Title: ZMO1400 (N-acetyltransferase domain-containing protein), Zymomonas mobilis

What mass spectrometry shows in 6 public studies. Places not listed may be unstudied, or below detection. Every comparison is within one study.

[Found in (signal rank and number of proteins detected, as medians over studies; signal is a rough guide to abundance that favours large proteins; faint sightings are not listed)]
cultured cells  #680 of 1500 (6 studies, 500 to 740)

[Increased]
lignocellulose-derived inhibitors vs none, mid-glucose phase [xylose-utilizing Zymomonas mobilis 2032 cells fermenting synthetic hydrolysate]: 1.6-fold (n=3)
0.1 M isobutanol vs untreated minimal medium [Zymomonas mobilis ZM4 cultures grown anaerobically]: 1.9-fold (n=4)
0.15 M isobutanol vs untreated minimal medium [Zymomonas mobilis ZM4 cultures grown anaerobically]: 1.8-fold (n=4)

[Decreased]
minimal vs rich medium, anaerobic, growth phase [Zymomonas mobilis ZM4 cells grown in minimal medium with glucose vs Zymomonas mobilis ZM4 cells grown in rich medium with glucose]: 1.7-fold (n=3)
minimal vs rich medium, anaerobic, stationary phase [Zymomonas mobilis ZM4 cells grown in minimal medium with glucose vs Zymomonas mobilis ZM4 cells grown in rich medium with glucose]: 1.9-fold (n=3)